# A0A8W4FGK7 – Ig-like domain-containing protein in Sus scrofa

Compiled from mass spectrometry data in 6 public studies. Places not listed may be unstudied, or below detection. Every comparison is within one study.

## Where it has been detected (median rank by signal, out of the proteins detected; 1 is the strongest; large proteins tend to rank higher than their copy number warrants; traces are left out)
* lung — rank 62 of 920 (1 study)
* blood serum — rank 51 of 320 (1 study)
* cerebrospinal fluid — rank 140 of 740 (1 study)
* lung — rank 720 of 6100 (1 study)
* heart — rank 670 of 2400 (1 study)
* pancreas — rank 1900 of 6000 (1 study)